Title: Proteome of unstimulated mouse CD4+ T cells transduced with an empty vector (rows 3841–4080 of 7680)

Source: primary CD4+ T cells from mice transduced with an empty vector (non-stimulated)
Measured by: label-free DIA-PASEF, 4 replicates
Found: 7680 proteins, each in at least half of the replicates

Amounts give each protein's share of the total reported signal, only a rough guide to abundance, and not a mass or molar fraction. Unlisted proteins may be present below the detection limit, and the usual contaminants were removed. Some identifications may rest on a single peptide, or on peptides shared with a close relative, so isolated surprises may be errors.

3841. Pop4 (Ribonuclease P protein subunit p29) [31 ppm]
3842. Abr (Active breakpoint cluster region-related protein) [31 ppm]
3843. Gtf3c1 (General transcription factor 3C polypeptide 1) [31 ppm]
3844. Acad8 (Acyl-Coenzyme A dehydrogenase family, member 8) [31 ppm]
3845. Bpnt1 (3'(2'),5'-bisphosphate nucleotidase 1) [31 ppm]
3846. Tesc (Calcineurin B homologous protein 3) [31 ppm]
3847. Arid2 (AT-rich interactive domain-containing protein 2) [31 ppm]
3848. Hgsnat (Heparan-alpha-glucosaminide N-acetyltransferase) [31 ppm]
3849. Prex1 (Phosphatidylinositol 3,4,5-trisphosphate-dependent Rac exchanger 1 protein) [31 ppm]
3850. Dbt (Lipoamide acyltransferase component of branched-chain alpha-keto acid dehydrogenase complex, mitochondrial) [31 ppm]
3851. Znf592 (Zinc finger protein 592) [31 ppm]
3852. Mettl13 (eEF1A lysine and N-terminal methyltransferase) [31 ppm]
3853. Pnisr (Arginine/serine-rich protein PNISR) [31 ppm]
3854. Mrps18c (Small ribosomal subunit protein bS18m) [31 ppm]
3855. 6030458C11Rik (RIKEN cDNA 6030458C11 gene) [31 ppm]
3856. Urb2 (URB2 ribosome biogenesis 2 homolog (S. cerevisiae)) [31 ppm]
3857. Cdca5 (Sororin) [31 ppm]
3858. Ciz1 (CDKN1A interacting zinc finger protein 1) [31 ppm]
3859. Tax1bp1 (Tax1-binding protein 1 homolog) [31 ppm]
3860. Gbp8 (Guanylate-binding protein 8) [31 ppm]
3861. Slc7a6os (Probable RNA polymerase II nuclear localization protein SLC7A6OS) [31 ppm]
3862. Med18 (Mediator of RNA polymerase II transcription subunit 18) [30 ppm]
3863. Pcif1 (mRNA (2'-O-methyladenosine-N(6)-)-methyltransferase) [30 ppm]
3864. Numb (Protein numb homolog) [30 ppm]
3865. Scaf4 (SR-related and CTD-associated factor 4) [30 ppm]
3866. Kdm3a (Lysine-specific demethylase 3A) [30 ppm]
3867. Virma (Protein virilizer homolog) [30 ppm]
3868. Riok1 (Serine/threonine-protein kinase RIO1) [30 ppm]
3869. Trim56 (Tripartite motif-containing 56) [30 ppm]
3870. Tdp2 (Tyrosyl-DNA phosphodiesterase 2) [30 ppm]
3871. Orc2 (Origin recognition complex subunit 2) [30 ppm]
3872. Fdx2 (Ferredoxin-2, mitochondrial) [30 ppm]
3873. Prkd2 (Serine/threonine-protein kinase D2) [30 ppm]
3874. Ctu2 (Cytoplasmic tRNA 2-thiolation protein 2) [30 ppm]
3875. Mrpl35 (Large ribosomal subunit protein bL35m) [30 ppm]
3876. Os9 (Protein OS-9) [30 ppm]
3877. Gtf3c5 (General transcription factor 3C polypeptide 5) [30 ppm]
3878. Scrn2 (Secernin-2) [30 ppm]
3879. Agpat1 (1-acyl-sn-glycerol-3-phosphate acyltransferase alpha) [30 ppm]
3880. Tbc1d10b (TBC1 domain family member 10B) [30 ppm]
3881. Chmp6 (Charged multivesicular body protein 6) [30 ppm]
3882. Faah (Fatty-acid amide hydrolase 1) [30 ppm]
3883. Cul4a (Cullin-4A) [30 ppm]
3884. Ckap2 (Cytoskeleton-associated protein 2) [30 ppm]
3885. Itpr1 (Inositol 1,4,5-trisphosphate-gated calcium channel ITPR1) [30 ppm]
3886. Wwp2 (NEDD4-like E3 ubiquitin-protein ligase WWP2) [30 ppm]
3887. Cnot11 (CCR4-NOT transcription complex subunit 11) [30 ppm]
3888. Tomm22 (Mitochondrial import receptor subunit TOM22 homolog) [30 ppm]
3889. Pogz (Pogo transposable element with ZNF domain) [30 ppm]
3890. Vwa8 (von Willebrand factor A domain-containing protein 8) [30 ppm]
3891. Qtrt1 (Queuine tRNA-ribosyltransferase catalytic subunit 1) [30 ppm]
3892. Dph5 (Diphthine methyl ester synthase) [30 ppm]
3893. Parl (Presenilin-associated rhomboid-like protein, mitochondrial) [30 ppm]
3894. Ncf1 (Neutrophil cytosol factor 1) [30 ppm]
3895. Cdk5rap3 (CDK5 regulatory subunit-associated protein 3) [30 ppm]
3896. Atp6v0c (V-type proton ATPase 16 kDa proteolipid subunit c) [30 ppm]
3897. Mms22l (Protein MMS22-like) [30 ppm]
3898. Pecr (Peroxisomal trans-2-enoyl-CoA reductase) [30 ppm]
3899. Ankrd13a (Ankyrin repeat domain-containing protein 13A) [30 ppm]
3900. Tfdp1 (Transcription factor Dp-1) [30 ppm]
3901. Gopc (Golgi-associated PDZ and coiled-coil motif-containing protein) [30 ppm]
3902. Cdc20 (Cell division cycle protein 20 homolog) [30 ppm]
3903. Rps6kb1 (Ribosomal protein S6 kinase beta-1) [30 ppm]
3904. Flot1 (Flotillin-1) [30 ppm]
3905. Pi4kb (Phosphatidylinositol 4-kinase beta) [30 ppm]
3906. Washc2 (WASH complex subunit 2) [30 ppm]
3907. Cd37 (Leukocyte antigen CD37) [30 ppm]
3908. Ube2e1 (Ubiquitin-conjugating enzyme E2 E1) [30 ppm]
3909. Spryd4 (SPRY domain-containing protein 4) [30 ppm]
3910. Isg20 (Interferon-stimulated gene 20 kDa protein) [30 ppm]
3911. Atxn2 (Ataxin-2) [30 ppm]
3912. Opa3 (Optic atrophy 3 protein homolog) [30 ppm]
3913. Rmdn3 (Regulator of microtubule dynamics protein 3) [30 ppm]
3914. Romo1 (Reactive oxygen species modulator 1) [30 ppm]
3915. Jade2 (E3 ubiquitin-protein ligase Jade-2) [30 ppm]
3916. Dync1li2 (Cytoplasmic dynein 1 light intermediate chain 2) [30 ppm]
3917. Trappc12 (Trafficking protein particle complex subunit 12) [30 ppm]
3918. Scly (Selenocysteine lyase) [30 ppm]
3919. Ppp3ca (Protein phosphatase 3 catalytic subunit alpha) [30 ppm]
3920. Rock2 (Rho-associated protein kinase 2) [30 ppm]
3921. Mtnd4 (NADH-ubiquinone oxidoreductase chain 4) [29 ppm]
3922. Zfp729a (Zinc finger protein 729a) [29 ppm, found in 3 of 4]
3923. Men1 (Menin) [29 ppm]
3924. Smad2 (Mothers against decapentaplegic homolog 2) [29 ppm]
3925. Cln5 (Bis(monoacylglycero)phosphate synthase CLN5) [29 ppm]
3926. Ikbkg (NF-kappa-B essential modulator) [29 ppm]
3927. Atxn3 (Ataxin-3) [29 ppm]
3928. Cox15 (Heme A synthase COX15) [29 ppm]
3929. Vps52 (Vacuolar protein sorting-associated protein 52 homolog) [29 ppm]
3930. Col1a2 (Collagen alpha-2(I) chain) [29 ppm]
3931. Lztfl1 (Leucine zipper transcription factor-like protein 1) [29 ppm]
3932. Lage3 (EKC/KEOPS complex subunit Lage3) [29 ppm]
3933. Etv6 (Transcription factor ETV6) [29 ppm]
3934. Ranbp9 (Ran-binding protein 9) [29 ppm]
3935. Yeats4 (YEATS domain-containing protein 4) [29 ppm]
3936. Nudt4 (Diphosphoinositol polyphosphate phosphohydrolase 2) [29 ppm]
3937. Prmt7 (Protein arginine N-methyltransferase 7) [29 ppm]
3938. Gng2 (Guanine nucleotide-binding protein G(I)/G(S)/G(O) subunit gamma-2) [29 ppm]
3939. Tmem19 (Transmembrane protein 19) [29 ppm]
3940. Mgst3 (Glutathione S-transferase 3, mitochondrial) [29 ppm]
3941. Arfgef1 (Brefeldin A-inhibited guanine nucleotide-exchange protein 1) [29 ppm]
3942. Armc1 (Armadillo repeat-containing protein 1) [29 ppm]
3943. Ndufa1 (NADH dehydrogenase [ubiquinone] 1 alpha subcomplex subunit 1) [29 ppm]
3944. Bud13 (BUD13 homolog) [29 ppm]
3945. Mafg (Transcription factor MafG) [29 ppm]
3946. Taco1 (Translational activator of cytochrome c oxidase 1) [29 ppm]
3947. Atp11c (Phospholipid-transporting ATPase) [29 ppm]
3948. Polh (DNA polymerase eta) [29 ppm]
3949. Mtg1 (Mitochondrial ribosome-associated GTPase 1) [29 ppm]
3950. Evi2b (Protein EVI2B) [29 ppm]
3951. Fuca1 (Tissue alpha-L-fucosidase) [29 ppm]
3952. Lrch3 (DISP complex protein LRCH3) [29 ppm]
3953. Nkrf (NF-kappaB repressing factor) [29 ppm]
3954. Golga3 (Golgi autoantigen, golgin subfamily a, 3) [29 ppm]
3955. Isg20l2 (Interferon-stimulated 20 kDa exonuclease-like 2) [29 ppm]
3956. Mfsd1 (Lysosomal dipeptide transporter MFSD1) [29 ppm]
3957. Rab3gap1 (Rab3 GTPase-activating protein catalytic subunit) [29 ppm]
3958. Poglut1 (Protein O-glucosyltransferase 1) [29 ppm]
3959. Sccpdh (Saccharopine dehydrogenase-like oxidoreductase) [29 ppm, found in 3 of 4]
3960. Tubgcp3 (Gamma-tubulin complex component 3) [29 ppm]
3961. Rnf121 (E3 ubiquitin ligase Rnf121) [29 ppm]
3962. Swap70 (Switch-associated protein 70) [29 ppm]
3963. Setd1a (Histone-lysine N-methyltransferase SETD1A) [29 ppm]
3964. Mia3 (MIA SH3 domain ER export factor 3) [29 ppm]
3965. Rnasel (2-5A-dependent ribonuclease) [29 ppm]
3966. Btla (B- and T-lymphocyte attenuator) [29 ppm]
3967. Sytl1 (Synaptotagmin-like 1) [29 ppm]
3968. Hs1bp3 (HCLS1-binding protein 3) [29 ppm]
3969. Mtmr9 (Myotubularin-related protein 9) [29 ppm]
3970. Ccdc22 (Coiled-coil domain-containing protein 22) [29 ppm]
3971. Gbf1 (Golgi-specific brefeldin A-resistance guanine nucleotide exchange factor 1) [29 ppm]
3972. Crabp2 (Cellular retinoic acid-binding protein 2) [29 ppm]
3973. Chm (Rab proteins geranylgeranyltransferase component A 1) [29 ppm]
3974. Dennd10 (DENN domain-containing protein 10) [29 ppm]
3975. Rsbn1l (Round spermatid basic protein 1-like) [29 ppm]
3976. Fdx1 (Adrenodoxin, mitochondrial) [29 ppm]
3977. Mrrf (Ribosome-recycling factor, mitochondrial) [29 ppm]
3978. Rpusd1 (RNA pseudouridylate synthase domain-containing protein 1) [29 ppm]
3979. Uhrf2 (E3 ubiquitin-protein ligase UHRF2) [29 ppm]
3980. Cwc25 (Pre-mRNA-splicing factor CWC25 homolog) [29 ppm]
3981. Itpr3 (Inositol 1,4,5-trisphosphate-gated calcium channel ITPR3) [29 ppm]
3982. Soat2 (Sterol O-acyltransferase 2) [29 ppm]
3983. Tmem131 (Transmembrane protein 131) [29 ppm]
3984. Atg4b (Cysteine protease) [29 ppm]
3985. Ntaq1 (Protein N-terminal glutamine amidohydrolase) [29 ppm]
3986. Mrps18a (Large ribosomal subunit protein mL66) [29 ppm]
3987. Sirt6 (NAD-dependent protein deacylase sirtuin-6) [29 ppm]
3988. Uri1 (Unconventional prefoldin RPB5 interactor) [28 ppm]
3989. Zfx (Zinc finger X-chromosomal protein) [28 ppm]
3990. Zfp825 (Zinc finger protein 825) [28 ppm]
3991. Taf4 (TATA-box binding protein associated factor 4) [28 ppm]
3992. Ly6c2 (Lymphocyte antigen 6C2) [28 ppm]
3993. Polr3c (DNA-directed RNA polymerase III subunit RPC3) [28 ppm]
3994. Ube2d1 (Ubiquitin-conjugating enzyme E2 D1) [28 ppm]
3995. Traf1 (TNF receptor-associated factor 1) [28 ppm]
3996. Nxt1 (NTF2-related export protein 1) [28 ppm]
3997. Plekhf1 (Pleckstrin homology domain-containing family F member 1) [28 ppm]
3998. Focad (Focadhesin) [28 ppm]
3999. Strn3 (Striatin-3) [28 ppm]
4000. Ddx49 (Probable ATP-dependent RNA helicase DDX49) [28 ppm]
4001. Sumf2 (Inactive C-alpha-formylglycine-generating enzyme 2) [28 ppm]
4002. Blvrb (Flavin reductase (NADPH)) [28 ppm]
4003. Dhx33 (ATP-dependent RNA helicase DHX33) [28 ppm]
4004. Ksr1 (Kinase suppressor of Ras 1) [28 ppm]
4005. Ltn1 (E3 ubiquitin-protein ligase listerin) [28 ppm]
4006. Spg7 (Mitochondrial inner membrane m-AAA protease component paraplegin) [28 ppm]
4007. Slc6a6 (Sodium- and chloride-dependent taurine transporter) [28 ppm]
4008. Dyrk1a (Dual specificity tyrosine-phosphorylation-regulated kinase 1A) [28 ppm]
4009. Rab3gap2 (RAB3 GTPase activating protein subunit 2) [28 ppm]
4010. Arih2 (E3 ubiquitin-protein ligase ARIH2) [28 ppm]
4011. Foxo1 (Forkhead box protein O1) [28 ppm]
4012. LRWD1 (Leucine-rich repeat and WD repeat-containing protein 1) [28 ppm]
4013. Dnajc1 (DnaJ homolog subfamily C member 1) [28 ppm]
4014. Ints2 (Integrator complex subunit 2) [28 ppm]
4015. Commd4 (COMM domain-containing protein 4) [28 ppm]
4016. Plbd2 (Putative phospholipase B-like 2) [28 ppm]
4017. Exoc7 (Exocyst complex component 7) [28 ppm]
4018. Dcaf5 (DDB1- and CUL4-associated factor 5) [28 ppm]
4019. Ei24 (Etoposide-induced protein 2.4) [28 ppm]
4020. Rapgef6 (Rap guanine nucleotide exchange factor (GEF) 6) [28 ppm]
4021. S100a4 (Protein S100-A4) [28 ppm]
4022. Arhgap17 (Rho GTPase-activating protein 17) [28 ppm]
4023. Ndufaf7 (Protein arginine methyltransferase NDUFAF7, mitochondrial) [28 ppm]
4024. Dgcr8 (Microprocessor complex subunit DGCR8) [28 ppm]
4025. Rbks (Ribokinase) [28 ppm]
4026. Ankhd1 (Ankyrin repeat and KH domain containing 1) [28 ppm]
4027. Chd2 (Chromodomain-helicase-DNA-binding protein 2) [28 ppm]
4028. Zfp36l2 (mRNA decay activator protein ZFP36L2) [28 ppm]
4029. Gns (N-acetylglucosamine-6-sulfatase) [28 ppm]
4030. H6pd (GDH/6PGL endoplasmic bifunctional protein) [28 ppm]
4031. Gfer (FAD-linked sulfhydryl oxidase ALR) [28 ppm]
4032. Abhd10 (Palmitoyl-protein thioesterase ABHD10, mitochondrial) [28 ppm]
4033. Mrpl57 (Large ribosomal subunit protein mL63) [28 ppm]
4034. Sirt1 (NAD-dependent protein deacetylase sirtuin-1) [28 ppm]
4035. Ccdc51 (Mitochondrial potassium channel) [28 ppm]
4036. Kdm4b (Lysine-specific demethylase 4B) [28 ppm]
4037. Icam2 (Intercellular adhesion molecule 2) [28 ppm]
4038. Vps33b (Vacuolar protein sorting-associated protein 33B) [28 ppm]
4039. Cdk17 (Cyclin-dependent kinase 17) [28 ppm]
4040. Golm1 (Golgi membrane protein 1) [28 ppm]
4041. Arid4a (AT-rich interactive domain-containing protein 4A) [28 ppm]
4042. Selenoo (Protein adenylyltransferase SelO, mitochondrial) [28 ppm]
4043. Enah (Protein enabled homolog) [28 ppm]
4044. Jtb (Protein JTB) [28 ppm]
4045. Pigu (GPI-anchor transamidase component PIGU) [28 ppm]
4046. Vnn1 (Pantetheinase) [28 ppm]
4047. Gtse1 (G2 and S phase-expressed protein 1) [28 ppm]
4048. Acd (Adrenocortical dysplasia protein) [28 ppm]
4049. Phf10 (PHD finger protein 10) [28 ppm]
4050. Q8C5K5 (Uncharacterized protein CXorf38 homolog) [28 ppm]
4051. Slc4a7 (Anion exchange protein) [28 ppm]
4052. Gmeb1 (Glucocorticoid modulatory element-binding protein 1) [28 ppm]
4053. Sik3 (Serine/threonine-protein kinase SIK3) [28 ppm]
4054. Pwwp3a (PWWP domain-containing DNA repair factor 3A) [28 ppm]
4055. Haus5 (HAUS augmin-like complex subunit 5) [28 ppm]
4056. Mad2l1bp (MAD2L1-binding protein) [28 ppm]
4057. Maz (MYC-associated zinc finger protein (purine-binding transcription factor)) [28 ppm]
4058. Gpatch8 (G patch domain-containing protein 8) [28 ppm]
4059. Aga (N(4)-(beta-N-acetylglucosaminyl)-L-asparaginase) [28 ppm]
4060. Psmd10 (26S proteasome non-ATPase regulatory subunit 10) [28 ppm]
4061. Atl2 (Atlastin-2) [28 ppm]
4062. Eml3 (Echinoderm microtubule-associated protein-like 3) [28 ppm]
4063. Rmnd5a (E3 ubiquitin-protein ligase RMND5A) [27 ppm]
4064. Fas (Tumor necrosis factor receptor superfamily member 6) [27 ppm]
4065. Acadsb (Short/branched chain specific acyl-CoA dehydrogenase, mitochondrial) [27 ppm]
4066. Dnajc21 (DnaJ homolog subfamily C member 21) [27 ppm]
4067. Uap1l1 (UDP-N-acetylhexosamine pyrophosphorylase-like protein 1) [27 ppm]
4068. Ppip5k2 (Inositol hexakisphosphate and diphosphoinositol-pentakisphosphate kinase 2) [27 ppm]
4069. Gnpat (Dihydroxyacetone phosphate acyltransferase) [27 ppm]
4070. Cab39l (Calcium-binding protein 39-like) [27 ppm]
4071. Utp23 (rRNA-processing protein UTP23 homolog) [27 ppm]
4072. Sdf4 (45 kDa calcium-binding protein) [27 ppm]
4073. Mau2 (MAU2 chromatid cohesion factor homolog) [27 ppm]
4074. Mllt3 (Protein AF-9) [27 ppm]
4075. Krt19 (Keratin, type I cytoskeletal 19) [27 ppm]
4076. Nfic (Nuclear factor 1 C-type) [27 ppm]
4077. Stam2 (Signal transducing adapter molecule 2) [27 ppm]
4078. Pnkd (Paroxysmal nonkinesiogenic dyskinesia) [27 ppm]
4079. Gaa (Lysosomal alpha-glucosidase) [27 ppm]
4080. Ttc9c (Tetratricopeptide repeat protein 9C) [27 ppm]